## PP_2094 (Nitrate-binding protein NasS) in Pseudomonas putida

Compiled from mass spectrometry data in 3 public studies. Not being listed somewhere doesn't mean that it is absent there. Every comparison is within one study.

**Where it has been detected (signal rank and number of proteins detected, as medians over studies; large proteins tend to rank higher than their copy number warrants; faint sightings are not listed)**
  cultured cells [rank 1200 of 1900 (3 studies, 930 to 2000)]

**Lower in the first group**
  Pseudomonas putida KT2440 cultures; CRISPRi of PP_0226, PP_0597, PP_4678 vs control strain: 2.6× (n=3)
  Pseudomonas putida KT2440 cultures; CRISPRi of PP_0226, PP_2339, PP_3365 vs control strain: 2.8× (n=3)
  Pseudomonas putida KT2440 isoprenol-producing CRISPRi strains; CRISPRi of PP_0813, PP_1769, PP_4189 vs control strain: 2.1× (n=3)
  Pseudomonas putida KT2440 cells; 0.5 uM PQQ vs DMSO, start-phase culture: 1.7× (n=4)
  Pseudomonas putida KT2440 cells; 50 uM PQQ vs DMSO, start-phase culture: 2× (n=4)